**XP_001491244.3 cytoplasmic dynein 1 heavy chain 1 in Equus caballus**

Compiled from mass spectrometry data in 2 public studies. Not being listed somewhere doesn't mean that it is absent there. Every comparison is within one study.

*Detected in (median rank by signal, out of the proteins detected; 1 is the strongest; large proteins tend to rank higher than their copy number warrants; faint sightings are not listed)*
- gluteal muscle | rank 200 of 310 (1 study)

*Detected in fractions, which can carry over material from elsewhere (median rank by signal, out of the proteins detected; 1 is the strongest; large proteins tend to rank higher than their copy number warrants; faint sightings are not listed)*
- uterine fluid, extracellular vesicles | rank 59 of 950 (1 study)

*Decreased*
- cyclic day 13 vs cyclic day 10 after ovulation, in extracellular vesicles isolated from uterine lavage fluid of mares: 6.2-fold (n=4)